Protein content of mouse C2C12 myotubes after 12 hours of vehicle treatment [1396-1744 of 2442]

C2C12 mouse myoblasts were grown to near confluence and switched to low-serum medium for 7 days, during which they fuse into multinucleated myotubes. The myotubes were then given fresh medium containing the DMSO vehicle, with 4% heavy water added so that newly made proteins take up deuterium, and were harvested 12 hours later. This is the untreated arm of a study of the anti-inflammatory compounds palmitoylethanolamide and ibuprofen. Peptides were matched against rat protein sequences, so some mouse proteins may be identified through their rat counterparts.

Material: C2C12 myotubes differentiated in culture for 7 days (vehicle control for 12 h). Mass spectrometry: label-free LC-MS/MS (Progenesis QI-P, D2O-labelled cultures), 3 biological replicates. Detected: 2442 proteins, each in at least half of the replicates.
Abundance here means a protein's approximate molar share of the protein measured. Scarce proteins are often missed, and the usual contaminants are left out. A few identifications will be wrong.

Rank,Gene,Name,Abundance (ppm)
1396,Asah1,Acid ceramidase,76
1397,Itpa,Inosine triphosphate pyrophosphatase,76
1398,Bag2,BAG family molecular chaperone regulator 2,75
1399,Septin8,Septin-8,75
1400,Iars2,"Isoleucine--tRNA ligase, mitochondrial",75
1401,Magoh,Protein mago nashi homolog,75
1402,Nceh1,Neutral cholesterol ester hydrolase 1,75
1403,Uqcrq,Cytochrome b-c1 complex subunit 8,75
1404,Adss2,Adenylosuccinate synthetase isozyme 2,74
1405,Ubr4,E3 ubiquitin-protein ligase UBR4,74
1406,Map1s,Microtubule-associated protein 1S,74
1407,Dst,Dystonin,74
1408,Aprt,Adenine phosphoribosyltransferase,74
1409,Kpna1,Importin subunit alpha-5,74
1410,Ssbp1,"Single-stranded DNA-binding protein, mitochondrial",73
1411,Ralb,Ras-related protein Ral-B,73
1412,Cul4a,Cullin-4A,73
1413,Mpst,3-mercaptopyruvate sulfurtransferase,73
1414,Pakap,PALM2-AKAP2 fusion protein,73
1415,Mmut,"Methylmalonyl-CoA mutase, mitochondrial",73
1416,Tsnax,Translin-associated protein X,72
1417,Mid1,E3 ubiquitin-protein ligase Midline-1,72
1418,Fam136a,Protein FAM136A,72
1419,Atp6v0a1,V-type proton ATPase 116 kDa subunit a 1,72
1420,Ppp1r12a/Ppp1r12b,Protein phosphatase 1 regulatory subunit 12A,72
1421,RTRAF,"RNA transcription, translation and transport factor protein",71
1422,Filip1,Filamin-A-interacting protein 1,71
1423,Mesd,LRP chaperone MESD,71
1424,Gstm5,Glutathione S-transferase Mu 5,71
1425,Myom1,Myomesin-1,71
1426,Tbcb,Tubulin-folding cofactor B,71
1427,Sgpl1,Sphingosine-1-phosphate lyase 1,71
1428,Pura,Transcriptional activator protein Pur-alpha,71
1429,Psmd10,26S proteasome non-ATPase regulatory subunit 10,70
1430,Wdr77,Methylosome protein WDR77,70
1431,Dhrs1,Dehydrogenase/reductase SDR family member 1,70
1432,Actr1b,Beta-centractin,70
1433,Ca5b,"Carbonic anhydrase 5B, mitochondrial",70
1434,Nrdc,Nardilysin,70
1435,Vps28,Vacuolar protein sorting-associated protein 28 homolog,69
1436,Septin5,Septin-5,69
1437,Pck2/Pck1,"Phosphoenolpyruvate carboxykinase [GTP], mitochondrial",69
1438,Aldh9a1,4-trimethylaminobutyraldehyde dehydrogenase,69
1439,Acsl1/Acsl5,Long-chain-fatty-acid--CoA ligase 1,69
1440,Me1,NADP-dependent malic enzyme,69
1441,Impdh1,Inosine-5'-monophosphate dehydrogenase 1,69
1442,Tns3,Tensin-3,69
1443,Tor3a,Torsin-3A,68
1444,Fnta,Protein farnesyltransferase/geranylgeranyltransferase type-1 subunit alpha,68
1445,Nek7,Serine/threonine-protein kinase Nek7,68
1446,Gng12,Guanine nucleotide-binding protein G(I)/G(S)/G(O) subunit gamma-12,68
1447,Tiprl,TIP41-like protein,68
1448,Cope,Coatomer subunit epsilon,68
1449,Cops2,COP9 signalosome complex subunit 2,68
1450,Atp6v1h,V-type proton ATPase subunit H,68
1451,Nudcd2,NudC domain-containing protein 2,68
1452,Pccb,"Propionyl-CoA carboxylase beta chain, mitochondrial",68
1453,Ckap5,Cytoskeleton-associated protein 5,67
1454,Uqcc1,Ubiquinol-cytochrome c reductase complex assembly factor 1,67
1455,Cbr1,Carbonyl reductase [NADPH] 1,67
1456,Tm9sf2,Transmembrane 9 superfamily member 2,67
1457,Sdf2,Stromal cell-derived factor 2,67
1458,Nln,"Neurolysin, mitochondrial",67
1459,Cops5,COP9 signalosome complex subunit 5,67
1460,Taco1,Translational activator of cytochrome c oxidase 1,66
1461,Coq9,"Ubiquinone biosynthesis protein COQ9, mitochondrial",66
1462,Nae1,NEDD8-activating enzyme E1 regulatory subunit,66
1463,Rabggta,Geranylgeranyl transferase type-2 subunit alpha,66
1464,Ergic3,Endoplasmic reticulum-Golgi intermediate compartment protein 3,66
1465,Pmpca,Mitochondrial-processing peptidase subunit alpha,66
1466,Scamp3,Secretory carrier-associated membrane protein 3,66
1467,Tm9sf4,Transmembrane 9 superfamily member 4,66
1468,Srrt,Serrate RNA effector molecule homolog,66
1469,Cd47,Leukocyte surface antigen CD47,65
1470,Prrc1,Protein PRRC1,65
1471,Snrpd1,Small nuclear ribonucleoprotein Sm D1,65
1472,Esyt2,Extended synaptotagmin-2,65
1473,Deptor,DEP domain-containing mTOR-interacting protein,65
1474,Glrx,Glutaredoxin-1,65
1475,Trnt1,"CCA tRNA nucleotidyltransferase 1, mitochondrial",65
1476,Micu1,"Calcium uptake protein 1, mitochondrial",64
1477,Crabp2/Crabp1,Cellular retinoic acid-binding protein 2,64
1478,Serinc3,Serine incorporator 3,64
1479,Plpbp,Pyridoxal phosphate homeostasis protein,64
1480,Clptm1,Putative lipid scramblase CLPTM1,64
1481,Eif4a3,Eukaryotic initiation factor 4A-III,64
1482,Colgalt1,Procollagen galactosyltransferase 1,64
1483,Kpna3,Importin subunit alpha-4,64
1484,Zmpste24,CAAX prenyl protease 1 homolog,64
1485,Golga3,Golgin subfamily A member 3,64
1486,Pex14,Peroxisomal membrane protein PEX14,64
1487,Tbcd/Fndc8,Tubulin-specific chaperone D,63
1488,Slk,STE20-like serine/threonine-protein kinase,63
1489,Acadsb,"Short/branched chain specific acyl-CoA dehydrogenase, mitochondrial",63
1490,Hccs,Holocytochrome c-type synthase,63
1491,Dhodh,"Dihydroorotate dehydrogenase (quinone), mitochondrial",63
1492,Pitpnb,Phosphatidylinositol transfer protein beta isoform,63
1493,Pip4p1,"Type 1 phosphatidylinositol 4,5-bisphosphate 4-phosphatase",63
1494,Ppp3r1,Calcineurin subunit B type 1,63
1495,Dhcr24,Delta(24)-sterol reductase,63
1496,Asph,Aspartyl/asparaginyl beta-hydroxylase,63
1497,Hexa,Beta-hexosaminidase subunit alpha,63
1498,Ca3,Carbonic anhydrase 3,62
1499,Tatdn1,Deoxyribonuclease TATDN1,62
1500,Ago2/Ago3/Ago4,Protein argonaute-2,62
1501,Ddx19a/Ddx25,ATP-dependent RNA helicase DDX19A,62
1502,Cul3,Cullin-3,62
1503,Armc6,Armadillo repeat-containing protein 6,62
1504,App,Amyloid-beta precursor protein,62
1505,Nt5c2,Cytosolic purine 5'-nucleotidase,62
1506,Cd151,CD151 antigen,62
1507,Nckap1,Nck-associated protein 1,62
1508,Mrps5,Small ribosomal subunit protein uS5m,62
1509,Edc4,Enhancer of mRNA-decapping protein 4,62
1510,Cpne3/Cpne4/Cpne5/…,Copine-3,62
1511,Mrps22,Small ribosomal subunit protein mS22,62
1512,P4ha2,Prolyl 4-hydroxylase subunit alpha-2,61
1513,Pepd,Xaa-Pro dipeptidase,61
1514,Srrm1,Serine/arginine repetitive matrix protein 1,61
1515,Pcolce,Procollagen C-endopeptidase enhancer 1,61
1516,Slc2a1,"Solute carrier family 2, facilitated glucose transporter member 1",61
1517,Drg2,Developmentally-regulated GTP-binding protein 2,61
1518,Myh14,Myosin-14,61
1519,Srp14,Signal recognition particle 14 kDa protein,61
1520,Ap1m1/Ap1m2,AP-1 complex subunit mu-1,61
1521,Cavin2,Caveolae-associated protein 2,60
1522,Pak2,Serine/threonine-protein kinase PAK 2,60
1523,Ipo9,Importin-9,60
1524,Septin10,Septin-10,60
1525,Stat3,Signal transducer and activator of transcription 3,60
1526,Nop56,Nucleolar protein 56,60
1527,Atp1a2,Sodium/potassium-transporting ATPase subunit alpha-2,60
1528,Rmdn1,Regulator of microtubule dynamics protein 1,59
1529,Hsd17b8,(3R)-3-hydroxyacyl-CoA dehydrogenase,59
1530,Rpl29,Large ribosomal subunit protein eL29,59
1531,Camk2a,Calcium/calmodulin-dependent protein kinase type II subunit alpha,59
1532,Srp68,Signal recognition particle subunit SRP68,59
1533,Ranbp3,Ran-binding protein 3,59
1534,Mrps36,"28S ribosomal protein S36, mitochondrial",59
1535,Eif1ax,"Eukaryotic translation initiation factor 1A, X-chromosomal",59
1536,FAM120A,Constitutive coactivator of PPAR-gamma-like protein 1,59
1537,Srp54,Signal recognition particle subunit SRP54,59
1538,Ppih,Peptidyl-prolyl cis-trans isomerase H,58
1539,Gstm2/Gstm4,Glutathione S-transferase Mu 2,58
1540,Rab3gap2,Rab3 GTPase-activating protein non-catalytic subunit,58
1541,Trio/Kalrn,Triple functional domain protein,58
1542,Pabpn1/Pabpn1l,Polyadenylate-binding protein 2,58
1543,Gfus,GDP-L-fucose synthase,58
1544,Sh3kbp1,SH3 domain-containing kinase-binding protein 1,58
1545,Tmx1,Thioredoxin-related transmembrane protein 1,58
1546,Ptpn23,Tyrosine-protein phosphatase non-receptor type 23,57
1547,Abcb6/Abcb1a/Abcb1b/…,ATP-binding cassette sub-family B member 6,57
1548,Cops7a,COP9 signalosome complex subunit 7a,57
1549,Mdp1,Magnesium-dependent phosphatase 1,57
1550,Selenof,Selenoprotein F,57
1551,Pbdc1,Protein PBDC1,57
1552,Prkacb,cAMP-dependent protein kinase catalytic subunit beta,57
1553,Appl1,DCC-interacting protein 13-alpha,57
1554,Clint1,Clathrin interactor 1,57
1555,Snx4,Sorting nexin-4,57
1556,Map2k2,Dual specificity mitogen-activated protein kinase kinase 2,56
1557,Bub3,Mitotic checkpoint protein BUB3,56
1558,Scrib/Lrrc1,Protein scribble homolog,56
1559,Tmod3,Tropomodulin-3,56
1560,Acad8,"Isobutyryl-CoA dehydrogenase, mitochondrial",56
1561,F11r,Junctional adhesion molecule A,56
1562,Eml2,Echinoderm microtubule-associated protein-like 2,56
1563,Npepl1,Probable aminopeptidase NPEPL1,56
1564,Picalm/Snap91,Phosphatidylinositol-binding clathrin assembly protein,55
1565,Parvb,Beta-parvin,55
1566,Plod3,Multifunctional procollagen lysine hydroxylase and glycosyltransferase LH3,55
1567,Dnajc3,DnaJ homolog subfamily C member 3,55
1568,Cbr3,Carbonyl reductase [NADPH] 3,55
1569,Hadh,"Hydroxyacyl-coenzyme A dehydrogenase, mitochondrial",55
1570,Faf2,FAS-associated factor 2,55
1571,Bak1,Bcl-2 homologous antagonist/killer,55
1572,Ldhb,L-lactate dehydrogenase B chain,55
1573,Dohh,Deoxyhypusine hydroxylase,55
1574,Timm8b,Mitochondrial import inner membrane translocase subunit Tim8 B,55
1575,Syap1,Synapse-associated protein 1,55
1576,Rbbp7,Histone-binding protein RBBP7,55
1577,Sf1,Splicing factor 1,54
1578,Fbl,rRNA 2'-O-methyltransferase fibrillarin,54
1579,Ube3a,Ubiquitin-protein ligase E3A,54
1580,Me2,"NAD-dependent malic enzyme, mitochondrial",54
1581,Naxd,ATP-dependent (S)-NAD(P)H-hydrate dehydratase,54
1582,Denr,Density-regulated protein,54
1583,Nit2,Omega-amidase NIT2,54
1584,Coro7,Coronin-7,53
1585,Ppm1a,Protein phosphatase 1A,53
1586,Myef2,Myelin expression factor 2,53
1587,Rcn3,Reticulocalbin-3,53
1588,Mrps34,Small ribosomal subunit protein mS34,53
1589,Eci2/Eci3,Enoyl-CoA delta isomerase 2,53
1590,Rab35,Ras-related protein Rab-35,53
1591,Stt3b,Dolichyl-diphosphooligosaccharide--protein glycosyltransferase subunit STT3B,53
1592,Pfkl,"ATP-dependent 6-phosphofructokinase, liver type",52
1593,Ddah1,"N(G),N(G)-dimethylarginine dimethylaminohydrolase 1",52
1594,Trappc3,Trafficking protein particle complex subunit 3,52
1595,Znf207,BUB3-interacting and GLEBS motif-containing protein ZNF207,52
1596,Ldlr,Low-density lipoprotein receptor,52
1597,Nisch,Nischarin,52
1598,Nolc1,Nucleolar and coiled-body phosphoprotein 1,51
1599,Celf1,CUGBP Elav-like family member 1,51
1600,Bag1,BAG family molecular chaperone regulator 1,51
1601,Dctn4,Dynactin subunit 4,51
1602,Oxsm,"3-oxoacyl-[acyl-carrier-protein] synthase, mitochondrial",51
1603,Nploc4,Nuclear protein localization protein 4 homolog,51
1604,Ncln,BOS complex subunit NCLN,51
1605,Bzw1,Basic leucine zipper and W2 domain-containing protein 1,51
1606,Mapk3,Mitogen-activated protein kinase 3,50
1607,Preb,Prolactin regulatory element-binding protein,50
1608,Cad,Multifunctional protein CAD,50
1609,Arsb,Arylsulfatase B,50
1610,Commd3,COMM domain-containing protein 3,50
1611,Trim47,E3 ubiquitin-protein ligase TRIM47,50
1612,Samhd1,Deoxynucleoside triphosphate triphosphohydrolase SAMHD1,50
1613,Palld/Mypn,Palladin,49
1614,Hmgcl,"Hydroxymethylglutaryl-CoA lyase, mitochondrial",49
1615,Git2/Git1,ARF GTPase-activating protein GIT2,49
1616,G3bp2,Ras GTPase-activating protein-binding protein 2,49
1617,Rpl22l1,Ribosomal protein eL22-like 1,49
1618,Hdac2/Hdac1,Histone deacetylase 2,49
1619,Huwe1,E3 ubiquitin-protein ligase HUWE1,49
1620,Spryd4,SPRY domain-containing protein 4,49
1621,Myo10,Unconventional myosin-X,49
1622,Ap2s1,AP-2 complex subunit sigma,49
1623,Hspb2,Heat shock protein beta-2,49
1624,Dhx15/Dhx8,ATP-dependent RNA helicase DHX15,49
1625,Chmp2a,Charged multivesicular body protein 2a,49
1626,Nucb2,Nucleobindin-2,49
1627,Pafah1b3,Platelet-activating factor acetylhydrolase IB subunit alpha1,49
1628,Ppfibp1,Liprin-beta-1,49
1629,Matr3,Matrin-3,49
1630,Atxn2l,Ataxin-2-like protein,49
1631,Ccdc93,Coiled-coil domain-containing protein 93,48
1632,Ptpn1,Tyrosine-protein phosphatase non-receptor type 1,48
1633,Pdp1,"[Pyruvate dehydrogenase [acetyl-transferring]]-phosphatase 1, mitochondrial",48
1634,Ilvbl,2-hydroxyacyl-CoA lyase 2,48
1635,Ppa2,"Inorganic pyrophosphatase 2, mitochondrial",48
1636,Tnks1bp1,182 kDa tankyrase-1-binding protein,48
1637,Tubg1/Tubg2,Tubulin gamma-1 chain,48
1638,Xpo1,Exportin-1,48
1639,Mpc2,Mitochondrial pyruvate carrier 2,48
1640,Htra1,Serine protease HTRA1,47
1641,Washc1,WASH complex subunit 1,47
1642,Myom3,Myomesin-3,47
1643,Mical1,[F-actin]-monooxygenase MICAL1,47
1644,Pcna,Proliferating cell nuclear antigen,47
1645,Cspg4,Chondroitin sulfate proteoglycan 4,47
1646,Clybl,"Citramalyl-CoA lyase, mitochondrial",47
1647,Hmox2,Heme oxygenase 2,47
1648,Nsf,Vesicle-fusing ATPase,47
1649,Ppp1r18,Phostensin,47
1650,Cryz,Quinone oxidoreductase,47
1651,Tcea1/Tcea2,Transcription elongation factor A protein 1,47
1652,Dhcr7,7-dehydrocholesterol reductase,47
1653,Apeh,Acylamino-acid-releasing enzyme,47
1654,Calcoco1,Calcium-binding and coiled-coil domain-containing protein 1,46
1655,Mri1,Methylthioribose-1-phosphate isomerase,46
1656,Stub1,E3 ubiquitin-protein ligase CHIP,46
1657,Nudt4/Nudt10/Nudt11/…,Diphosphoinositol polyphosphate phosphohydrolase 2,46
1658,Clip1/Clip2,CAP-Gly domain-containing linker protein 1,46
1659,Pkn1,Serine/threonine-protein kinase N1,46
1660,Pcnp,PEST proteolytic signal-containing nuclear protein,46
1661,Thrap3,Thyroid hormone receptor-associated protein 3,46
1662,Tra2b,Transformer-2 protein homolog beta,46
1663,Ado,2-aminoethanethiol dioxygenase,46
1664,Cotl1,Coactosin-like protein,46
1665,Kpna6,Importin subunit alpha-7,46
1666,Ap3b1/Ap3b2,AP-3 complex subunit beta-1,46
1667,Vta1,Vacuolar protein sorting-associated protein VTA1 homolog,46
1668,Cds2,Phosphatidate cytidylyltransferase 2,45
1669,Pcca,"Propionyl-CoA carboxylase alpha chain, mitochondrial",45
1670,Usp47,Ubiquitin carboxyl-terminal hydrolase 47,45
1671,Ipo4,Importin-4,45
1672,Mrps23,Small ribosomal subunit protein mS23,45
1673,Acaca,Acetyl-CoA carboxylase 1,45
1674,Fam98a,Protein FAM98A,45
1675,Cpsf6,Cleavage and polyadenylation specificity factor subunit 6,45
1676,Eps15l1,Epidermal growth factor receptor substrate 15-like 1,45
1677,Metap2,Methionine aminopeptidase 2,45
1678,Tbcc,Tubulin-specific chaperone C,45
1679,Ppt1,Palmitoyl-protein thioesterase 1,45
1680,Agfg1,Arf-GAP domain and FG repeat-containing protein 1,44
1681,Rraga/Rragb,Ras-related GTP-binding protein A,44
1682,Pi4k2a,Phosphatidylinositol 4-kinase type 2-alpha,44
1683,Vps4b/Vps4a,Vacuolar protein sorting-associated protein 4B,44
1684,Lztfl1,Leucine zipper transcription factor-like protein 1,44
1685,Rps6ka3/Rps6ka1/Mastl/…,Ribosomal protein S6 kinase alpha-3,44
1686,Odr4,Protein odr-4 homolog,44
1687,Ccdc43,Coiled-coil domain-containing protein 43,44
1688,Fbxo6,F-box only protein 6,44
1689,Nol3,Nucleolar protein 3,44
1690,Gcdh,"Glutaryl-CoA dehydrogenase, mitochondrial",44
1691,Ivns1abp,Influenza virus NS1A-binding protein homolog,44
1692,Vti1b,Vesicle transport through interaction with t-SNAREs homolog 1B,44
1693,Otud6b,Deubiquitinase OTUD6B,44
1694,Slc25a1,"Tricarboxylate transport protein, mitochondrial",44
1695,Lsm14a,Protein LSM14 homolog A,44
1696,Dctn3,Dynactin subunit 3,44
1697,Nipsnap3b,Protein NipSnap homolog 3B,43
1698,Elmod2,ELMO domain-containing protein 2,43
1699,Nfs1,Cysteine desulfurase,43
1700,Hnrnpll,Heterogeneous nuclear ribonucleoprotein L-like,43
1701,Sec62,Translocation protein SEC62,43
1702,Cybc1,Cytochrome b-245 chaperone 1,43
1703,Txlnb,Beta-taxilin,43
1704,Sf3a1,Splicing factor 3A subunit 1,43
1705,Rab12,Ras-related protein Rab-12,43
1706,Eif4g2,Eukaryotic translation initiation factor 4 gamma 2,43
1707,Aldh1l2/Aldh1l1,Mitochondrial 10-formyltetrahydrofolate dehydrogenase,43
1708,Fis1,Mitochondrial fission 1 protein,43
1709,Tbc1d1/Tbc1d4,TBC1 domain family member 1,42
1710,Mrpl49,Large ribosomal subunit protein mL49,42
1711,Uba6,Ubiquitin-like modifier-activating enzyme 6,42
1712,Fam114a2,Protein FAM114A2,42
1713,Rbm39,RNA-binding protein 39,42
1714,Emc1,ER membrane protein complex subunit 1,42
1715,Mogs,Mannosyl-oligosaccharide glucosidase,42
1716,Tes,Testin,42
1717,Gapvd1,GTPase-activating protein and VPS9 domain-containing protein 1,42
1718,Col5a1,Collagen alpha-1(V) chain,42
1719,Ap3m1/Ap3m2,AP-3 complex subunit mu-1,41
1720,Agpat4,1-acyl-sn-glycerol-3-phosphate acyltransferase delta,41
1721,Blvra,Biliverdin reductase A,41
1722,Tom1l2,TOM1-like protein 2,41
1723,Tfam,"Transcription factor A, mitochondrial",41
1724,Atxn2,Ataxin-2,41
1725,Snx7,Sorting nexin-7,41
1726,Ddx46,Probable ATP-dependent RNA helicase DDX46,41
1727,Eftud2,116 kDa U5 small nuclear ribonucleoprotein component,41
1728,Smad2/Smad1/Smad5,Mothers against decapentaplegic homolog 2,41
1729,Glb1,Beta-galactosidase,41
1730,Tmem38b,Trimeric intracellular cation channel type B,41
1731,Eif5b,Eukaryotic translation initiation factor 5B,41
1732,Cd36,Platelet glycoprotein 4,41
1733,Mrpl21,Large ribosomal subunit protein bL21m,41
1734,Tia1/Tial1,Cytotoxic granule associated RNA binding protein TIA1,41
1735,Slc12a4/Slc12a6,Solute carrier family 12 member 4,40
1736,Speg,Striated muscle-specific serine/threonine-protein kinase,40
1737,Klhl30,Kelch-like protein 30,40
1738,Mprip,Myosin phosphatase Rho-interacting protein,40
1739,Rai14,Ankycorbin,40
1740,Rock2,Rho-associated protein kinase 2,40
1741,Arf1,ADP-ribosylation factor 1,40
1742,Gla,Alpha-galactosidase A,40
1743,Spart,Spartin,40
1744,Phospho1,Phosphoethanolamine/phosphocholine phosphatase,40